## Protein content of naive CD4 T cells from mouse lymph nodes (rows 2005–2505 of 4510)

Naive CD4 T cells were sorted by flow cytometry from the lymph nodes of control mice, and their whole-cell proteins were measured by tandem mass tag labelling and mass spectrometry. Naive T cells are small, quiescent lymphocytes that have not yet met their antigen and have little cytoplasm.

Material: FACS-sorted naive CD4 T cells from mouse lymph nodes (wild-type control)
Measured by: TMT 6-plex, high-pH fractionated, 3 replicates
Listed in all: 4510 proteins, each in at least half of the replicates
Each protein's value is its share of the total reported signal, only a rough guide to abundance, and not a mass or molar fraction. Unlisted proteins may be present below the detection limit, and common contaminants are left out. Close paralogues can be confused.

rank,gene name,accession,amount (ppm)
2005,Elp1,Q7TT37,110
2006,Mtif2,Q91YJ5,110
2007,Emc1,Q8C7X2,110
2008,Ptpn23,Q6PB44,110
2009,Dnaaf10,Q8BGF3,110
2010,Ppa1,Q9D819,110
2011,Srsf9,Q9D0B0,110
2012,Opa3,Q505D7,110
2013,Pgam5,Q8BX10,110
2014,Ccsap,Q8QZT2,110
2015,Strip1,Q8C079,110
2016,Polr1e,Q8K202,110
2017,Klc4,Q9DBS5,110
2018,Nle1,Q8VEJ4,110
2019,Dtd1,Q9DD18,110
2020,Wdr44,Q6NVE8,110
2021,Rab6b,P61294,110
2022,Mrps5,Q99N87,110
2023,Ing5,Q9D8Y8,110
2024,Carm1,Q9WVG6,110
2025,Ube3a,O08759,110
2026,Ddb2,Q99J79,110
2027,Crebbp,P45481,110
2028,Rrp1b,Q91YK2,110
2029,Cactin,Q9CS00,110
2030,Rsbn1,Q80T69,110
2031,Carmil2,Q3V3V9,110
2032,Nipsnap2,O55126,110
2033,Hectd3,Q3U487,110
2034,Ubr1,O70481,110
2035,Tbc1d10a,P58802,110
2036,Hacd3,Q8K2C9,110
2037,Rgs19/Rgs17/Rgs20,Q9CX84,110
2038,Zmym4,A2A791,110
2039,Cenpv,Q9CXS4,110
2040,Stx5,Q8K1E0,110
2041,Ftl1,P29391,110
2042,Acy1,Q99JW2,100
2043,Ggt5,Q9Z2A9,100
2044,Rnmt,Q9D0L8,100
2045,Numb,Q9QZS3,100
2046,Ulk3,Q3U3Q1,100
2047,Spr,Q64105,100
2048,Pgrmc2,Q80UU9,100
2049,Hibch,Q8QZS1,100
2050,Acadvl,P50544,100
2051,Ash2l,Q91X20,100
2052,Tomm40,Q9QYA2,100
2053,Itgb7,P26011,100
2054,Naga,Q9QWR8,100
2055,Mib1,Q80SY4,100
2056,Ints7,Q7TQK1,100
2057,Slu7,Q8BHJ9,100
2058,Edf1,Q9JMG1,100
2059,Dbt,P53395,100
2060,Noc2l,Q9WV70,100
2061,Atp6v0a2,P15920,100
2062,Nmt1,O70310,100
2063,Ctnnbl1,Q9CWL8,100
2064,Lrch1,P62046,100
2065,Exoc2,Q9D4H1,100
2066,Mdp1,Q9D967,100
2067,Atp1b3,P97370,100
2068,Trmt2a,Q8BNV1,100
2069,Polr1b,P70700,100
2070,Rmnd5a,Q80YQ8,100
2071,Aup1,P70295,100
2072,Galt,Q03249,100
2073,Rbm33,Q9CXK9,100
2074,Ep300,B2RWS6,100
2075,Tes,P47226,100
2076,Entpd5,Q9WUZ9,100
2077,Letm1,Q9Z2I0,100
2078,Tmx3,Q8BXZ1,100
2079,Kdm6a,O70546,100
2080,Foxred1,Q3TQB2,100
2081,Srbd1,Q497V5,100
2082,Larp1,Q6ZQ58,100
2083,Lypla2,Q9WTL7,100
2084,Hsdl2,Q2TPA8,100
2085,Dffa,O54786,100
2086,Ankzf1,Q80UU1,100
2087,Cnpy2,Q9QXT0,100
2088,Fnbp4,Q6ZQ03,100
2089,Ipcef1,Q5DU31,100
2090,Appl2,Q8K3G9,100
2091,Znf638,Q61464,100
2092,Serf2,P84102,100
2093,Ipo9,Q91YE6,100
2094,Mtmr6,Q8VE11,100
2095,Med16,Q6PGF3,100
2096,Mcmbp,Q8R3C0,100
2097,Cbx3,P23198,100
2098,Rbm17,Q8JZX4,100
2099,Champ1,Q8K327,100
2100,Babam2,Q8K3W0,100
2101,Ablim1,Q8K4G5,100
2102,Alyref2,Q9JJW6,100
2103,Scamp3,O35609,100
2104,Gmps,Q3THK7,99
2105,Rab3gap2,Q8BMG7,99
2106,Dcaf11,Q91VU6,99
2107,Mrpl40,Q9Z2Q5,99
2108,Acad10,Q8K370,99
2109,Gbp3,Q61107,99
2110,Cyria,Q8BHZ0,99
2111,Ddx31,Q6NZQ2,99
2112,Manba,Q8K2I4,99
2113,Spg7,Q3ULF4,99
2114,Irag2,Q60664,99
2115,Wdr70,Q3TWF6,99
2116,Vwa5a,Q99KC8,99
2117,Vsir,Q9D659,99
2118,Cog4,Q8R1U1,99
2119,Mapk3,Q63844,98
2120,Rrs1,Q9CYH6,98
2121,Irak4,Q8R4K2,98
2122,H2-T23,P06339,98
2123,Osbpl9,A2A8Z1,98
2124,Sptb,P15508,98
2125,Anapc1,P53995,98
2126,Trappc10,Q3TLI0,98
2127,Rbmx2,Q8R0F5,98
2128,Pdcd7,Q9WTY1,98
2129,Ergic3,Q9CQE7,98
2130,Srp9,P49962,98
2131,Mier1,Q5UAK0,98
2132,Ube3c,Q80U95,98
2133,Irf2bp1,Q8R3Y8,97
2134,Nsd3,Q6P2L6,97
2135,Senp3,Q9EP97,97
2136,Ermp1,Q3UVK0,97
2137,Crot,Q9DC50,97
2138,Hlcs,Q920N2,97
2139,Gsk3b,Q9WV60,97
2140,Ubr7,Q8BU04,97
2141,Prpf18,Q8BM39,96
2142,Jakmip1,Q8BVL9,96
2143,Acp1,Q9D358,96
2144,Prr12,E9PYL2,96
2145,Ppm1d,Q9QZ67,96
2146,Nmi,O35309,96
2147,Ngdn,Q9DB96,96
2148,Mrps30,Q9D0G0,96
2149,Tubgcp2,Q921G8,96
2150,Prmt5,Q8CIG8,96
2151,Gtpbp4,Q99ME9,96
2152,Itgb3,O54890,96
2153,Nol11,Q8BJW5,96
2154,Lactb,Q9EP89,95
2155,Nbn,Q9R207,95
2156,Fcf1,Q9CTH6,95
2157,Hus1,Q8BQY8,95
2158,Rab5a,Q9CQD1,95
2159,Cds2,Q99L43,95
2160,Dnajb11,Q99KV1,95
2161,Epm2aip1,Q8VEH5,95
2162,Mrpl21,Q9D1N9,95
2163,Nfyc,P70353,95
2164,Tmem254,P0DN89,95
2165,Polr1f,Q78WZ7,95
2166,Osbpl11,Q8CI95,95
2167,Cdan1,Q8CC12,95
2168,Chd2,E9PZM4,94
2169,Kdm1b,Q8CIG3,94
2170,Ptpa,P58389,94
2171,Mrpl38,Q8K2M0,94
2172,H2ax,P27661,94
2173,Washc4,Q3UMB9,94
2174,Cdt1,Q8R4E9,94
2175,Fhl3,Q9R059,94
2176,Kif1b,Q60575,94
2177,Sar1b/Sar1a,Q9CQC9,94
2178,Pdlim4,P70271,94
2179,Qdpr,Q8BVI4,94
2180,Serbp1,Q9CY58,94
2181,Eif5b,Q05D44,94
2182,Syne3,Q4FZC9,94
2183,Dhx29,Q6PGC1,93
2184,Trappc12,Q8K2L8,93
2185,Slc27a4,Q91VE0,93
2186,Oxa1l,Q8BGA9,93
2187,Cpsf7,Q8BTV2,93
2188,Pkn2,Q8BWW9,93
2189,Lgals1,P16045,93
2190,Gba2,Q69ZF3,93
2191,Alg5,Q9DB25,92
2192,Phf6,Q9D4J7,92
2193,Rxrb,P28704,92
2194,Rfx1,P48377,92
2195,Adh1,P00329,92
2196,Ppan,Q91YU8,92
2197,Ranbp9,P69566,92
2198,Rpusd2,Q149F1,92
2199,Baz2a,Q91YE5,92
2200,Ppm1f,Q8CGA0,92
2201,Impa2,Q91UZ5,92
2202,Mbtd1/L3mbtl2,Q6P5G3,91
2203,Dlat,Q8BMF4,91
2204,Hspbap1,Q8BK58,91
2205,Prkar2a,P12367,91
2206,Ivns1abp,Q920Q8,91
2207,Ralgapb,Q8BQZ4,91
2208,Znf148,Q61624,91
2209,Camk2d,Q6PHZ2,91
2210,Pgam1,Q9DBJ1,91
2211,Toe1,Q9D2E2,91
2212,Card19,Q9D1I2,91
2213,Vps39,Q8R5L3,91
2214,Sec13,Q9D1M0,90
2215,Hnrnpll,Q921F4,90
2216,Get3,O54984,90
2217,Rab35,Q6PHN9,90
2218,Rnf25,Q9QZR0,90
2219,Mpg,Q04841,90
2220,Shprh,Q7TPQ3,90
2221,Dop1b,Q3UHQ6,90
2222,Dusp11,Q6NXK5,90
2223,Rer1,Q9CQU3,90
2224,Als2cl,Q60I26,90
2225,Stub1,Q9WUD1,90
2226,Auh,Q9JLZ3,90
2227,Dip2b,Q3UH60,90
2228,Dennd4b,Q3U1Y4,90
2229,Cnot3,Q8K0V4,89
2230,Adcy7,P51829,89
2231,Ubxn7,Q6P5G6,89
2232,Yeats4,Q9CR11,89
2233,Mak16,Q8BGS0,89
2234,Snrpb2,Q9CQI7,89
2235,Bak1,O08734,89
2236,Dglucy,Q8BH86,89
2237,Pds5b,Q4VA53,89
2238,Uba5,Q8VE47,89
2239,Lrpap1,P55302,89
2240,Klhl6,Q6V595,89
2241,Enoph1,Q8BGB7,89
2242,Prpf31,Q8CCF0,89
2243,Fhip2a,Q8CDM8,89
2244,Il4r,P16382,89
2245,Nbeal2,Q6ZQA0,89
2246,Tbl2,Q9R099,89
2247,Amdhd2,Q8JZV7,89
2248,Mrpl44,Q9CY73,88
2249,Nudt16,Q6P3D0,88
2250,Znf574,Q8BY46,88
2251,Otulinl,Q3TVP5,88
2252,Sephs1,Q8BH69,88
2253,Abracl,Q4KML4,88
2254,Ciao1,Q99KN2,88
2255,Iap,P03975,88
2256,Vps53,Q8CCB4,88
2257,Plcl2,Q8K394,88
2258,Trappc9,Q3U0M1,88
2259,Men1,O88559,88
2260,Dpp8,Q80YA7,87
2261,Camk1d,Q8BW96,87
2262,Ampd3,O08739,87
2263,Psmd4,O35226,87
2264,Tlk2,O55047,87
2265,Pphln1,Q8K2H1,87
2266,Pcyt1a,P49586,87
2267,Dnajc17,Q91WT4,87
2268,Filip1l,Q6P6L0,87
2269,Pdcd2,P46718,87
2270,Suv39h1,O54864,87
2271,Thoc7,Q7TMY4,87
2272,Arrdc1,Q99KN1,87
2273,Map3k3,Q61084,86
2274,Adam10,O35598,86
2275,Snap23,O09044,86
2276,Ano6,Q6P9J9,86
2277,Ncor2,Q9WU42,86
2278,Ccnc,Q62447,86
2279,Usp36,B1AQJ2,86
2280,Ehhadh,Q9DBM2,86
2281,Dera,Q91YP3,86
2282,Ybx1,P62960,86
2283,Ccdc93,Q7TQK5,86
2284,Nmral1,Q8K2T1,86
2285,Sptlc2,P97363,86
2286,Mtdh,Q80WJ7,86
2287,Setd7,Q8VHL1,86
2288,Gpatch1,Q9DBM1,86
2289,Sfxn2,Q925N2,85
2290,Spice1,Q8C804,85
2291,Taf7,Q9R1C0,85
2292,Lims1,Q99JW4,85
2293,Trim12a,Q99PQ1,85
2294,Scrn2,Q8VCA8,85
2295,Morc2a,Q69ZX6,85
2296,Hagh,Q99KB8,85
2297,Gne,Q91WG8,85
2298,Ccs,Q9WU84,85
2299,Polr1c,P52432,85
2300,Pigx,Q99LV7,85
2301,Uhrf2,Q7TMI3,85
2302,Mki67,E9PVX6,85
2303,Mcl1,P97287,85
2304,Med23,Q80YQ2,85
2305,Anxa1,P10107,85
2306,Mtmr9,Q9Z2D0,85
2307,Kcnn4,O89109,84
2308,Cyth4,Q80YW0,84
2309,Cstf2t,Q8C7E9,84
2310,Asah1,Q9WV54,84
2311,Clptm1,Q8VBZ3,84
2312,Mief1,Q8BGV8,84
2313,Cyc1,Q9D0M3,84
2314,Mrps22,Q9CXW2,84
2315,F13a1,Q8BH61,84
2316,Fiz1,Q9WTJ4,84
2317,Uchl3/Uchl4,Q9JKB1,84
2318,Utp11,Q9CZJ1,84
2319,Brap,Q99MP8,84
2320,Cdkn1b,P46414,84
2321,Mdc1,Q5PSV9,83
2322,Asf1a/Asf1b,Q9CQE6,83
2323,Gmpr2,Q99L27,83
2324,Zcchc7,B1AX39,83
2325,Gls,D3Z7P3,83
2326,Cbr4,Q91VT4,83
2327,Prdx3,P20108,83
2328,Kansl2,Q8BQR4,83
2329,Hsd17b10,O08756,83
2330,Pak2,Q8CIN4,83
2331,Exosc6,Q8BTW3,83
2332,Mlf2,Q99KX1,83
2333,Lman1,Q9D0F3,83
2334,Ube2q1,Q7TSS2,83
2335,Rpa2,Q62193,83
2336,Usf1,Q61069,83
2337,Pdxp,P60487,83
2338,Cpne3,Q8BT60,83
2339,Chm,Q9QXG2,83
2340,Ttc4,Q8R3H9,83
2341,Eps15,P42567,82
2342,Clpx,Q9JHS4,82
2343,Dcaf8,Q8N7N5,82
2344,Smc2,Q8CG48,82
2345,Hook3,Q8BUK6,82
2346,Cdk5rap3,Q99LM2,82
2347,Dmap1,Q9JI44,82
2348,Preb,Q9WUQ2,82
2349,Itk,Q03526,82
2350,Psmd13,Q9WVJ2,82
2351,Tubgcp3,P58854,82
2352,Eif4e,P63073,82
2353,Dnajc10,Q9DC23,82
2354,Dhrs1,Q99L04,82
2355,Whr1,Q9JHN8,82
2356,Trim32,Q8CH72,82
2357,Aimp2,Q8R010,82
2358,Exosc1,Q9DAA6,82
2359,Tmc6,Q7TN60,82
2360,Rab9a,Q9R0M6,82
2361,Heatr3,Q8BQM4,82
2362,Atp5po,Q9DB20,82
2363,Q5XFZ0,Q5XFZ0,82
2364,Endog,O08600,81
2365,Lrch3,Q8BVU0,81
2366,Rnf169,E9Q7F2,81
2367,Irf2bpl,Q8K3X4,81
2368,Bcl2l13,P59017,81
2369,Xpo6,Q924Z6,81
2370,Ptges3,Q9R0Q7,81
2371,Phf10,Q9D8M7,81
2372,Rabgef1,Q9JM13,81
2373,Rptor,Q8K4Q0,81
2374,Fabp5,Q05816,81
2375,Foxo1,Q9R1E0,81
2376,Terf1,P70371,81
2377,Ppp1cc,P63087,81
2378,Cdkal1,Q91WE6,80
2379,Mindy2,Q6PDI6,80
2380,Emd,O08579,80
2381,Ccdc88c,Q6VGS5,80
2382,Stat4,P42228,80
2383,Taf9/Taf9b,Q8VI33,80
2384,Eif2d,Q61211,80
2385,Ly9,Q01965,80
2386,Taco1,Q8K0Z7,80
2387,Cux1,P53564,80
2388,Acaca,Q5SWU9,80
2389,Rars2,Q3U186,80
2390,Cdc16,Q8R349,80
2391,Trappc3,O55013,80
2392,Med27,Q9DB40,80
2393,Srgap2,Q91Z67,80
2394,Znf22,Q9ERU3,80
2395,Mapk14,P47811,80
2396,Aldh1l1,Q8R0Y6,80
2397,Cbx8,Q9QXV1,79
2398,Wtap,Q9ER69,79
2399,Surf2,P09926,79
2400,P10404,P10404,79
2401,Ctsc,P97821,79
2402,Pced1b,Q8BGX1,79
2403,Cebpz,P53569,79
2404,Pttg1ip,Q8R143,79
2405,Pcid2,Q8BFV2,79
2406,Zfand1,Q8BFR6,79
2407,Zbtb14,Q08376,79
2408,Itch,Q8C863,79
2409,Ccdc127,Q3TC33,79
2410,Psme3,P61290,79
2411,Msh3,P13705,79
2412,Lsm11,Q8BUV6,79
2413,Golga5,Q9QYE6,79
2414,Aff3,P51827,79
2415,Timmdc1,Q8BUY5,79
2416,Cope,O89079,79
2417,Echdc1,Q9D9V3,79
2418,Znf280c,Q6P3Y5,78
2419,Nans,Q99J77,78
2420,Gpx1,P11352,78
2421,Rmdn3,Q3UJU9,78
2422,Wdr74,Q8VCG3,78
2423,Llgl2,Q3TJ91,78
2424,Triobp,Q99KW3,78
2425,Dlg1,Q811D0,78
2426,Ddx55,Q6ZPL9,78
2427,Cdk5,P49615,78
2428,Exosc3,Q7TQK4,77
2429,Msto1,Q2YDW2,77
2430,Galnt12,Q8BGT9,77
2431,Stx7,O70439,77
2432,Psat1,Q99K85,77
2433,Ppl,Q9R269,77
2434,Glrx3,Q9CQM9,77
2435,Esd,Q9R0P3,77
2436,Sh3glb2,Q8R3V5,77
2437,Vkorc1,Q9CRC0,77
2438,Elp4,Q9ER73,77
2439,Las1l,A2BE28,77
2440,Cc2d1a,Q8K1A6,77
2441,Mfsd5,Q921Y4,77
2442,Tars3,Q8BLY2,77
2443,Nudcd3,Q8R1N4,76
2444,Tm9sf3,Q9ET30,76
2445,Asrgl1,Q8C0M9,76
2446,Q3TQI7,Q3TQI7,76
2447,Erbin,Q80TH2,76
2448,Ebna1bp2,Q9D903,76
2449,Mbnl1/Mbnl3/Mbnl2,Q9JKP5,76
2450,Dnajb6,O54946,76
2451,LRWD1,Q8BUI3,76
2452,Gpaa1,Q9WTK3,76
2453,Ino80,Q6ZPV2,76
2454,Ehbp1l1,Q99MS7,76
2455,Sin3b,Q62141,76
2456,Lemd3,Q9WU40,76
2457,Scyl1,Q9EQC5,75
2458,Inpp5f,Q8CDA1,75
2459,Wrap73,Q9JM98,75
2460,Polg,P54099,75
2461,Rinl,Q80UW3,75
2462,Tmed5,Q9CXE7,75
2463,Usp10,P52479,75
2464,Stat2,Q9WVL2,75
2465,Rras2,P62071,75
2466,Emc6,Q9CQW0,75
2467,Cirbp,P60824,75
2468,Apaf1,O88879,75
2469,Fgd3,O88842,75
2470,Lpcat1,Q3TFD2,75
2471,Nacc1,Q7TSZ8,75
2472,Utp15,Q8C7V3,75
2473,Nufip2,Q5F2E7,75
2474,Hira,Q61666,75
2475,Cert1,Q9EQG9,75
2476,Atp2b1,G5E829,74
2477,Rb1cc1,Q9ESK9,74
2478,Bst2,Q8R2Q8,74
2479,Naa10,Q9QY36,74
2480,Txnrd1,Q9JMH6,74
2481,Pc,Q05920,74
2482,Stambpl1,Q76N33,74
2483,Irf3,P70671,74
2484,Mmtag2,Q99LX5,74
2485,Eif4a2,P10630,74
2486,Suds3,Q8BR65,74
2487,Secisbp2l,Q6A098,74
2488,Nkrf,Q8BY02,74
2489,Gpr183,Q3U6B2,74
2490,Abi3,Q8BYZ1,74
2491,Strap,Q9Z1Z2,73
2492,Tomm70,Q9CZW5,73
2493,Hsd17b11,Q9EQ06,73
2494,Exoc7,O35250,73
2495,Ly6c1/Ly6c2,P0CW02,73
2496,Pdcl,Q9DBX2,73
2497,Dhx58,Q99J87,73
2498,Ccnt2,Q7TQK0,73
2499,Ints6,Q6PCM2,73
2500,Arl2,Q9D0J4,73
2501,Srprb,P47758,73
2502,Pxk,Q8BX57,73
2503,Sco2,Q8VCL2,73
2504,Cluh,Q5SW19,73
2505,Cog8,Q9JJA2,73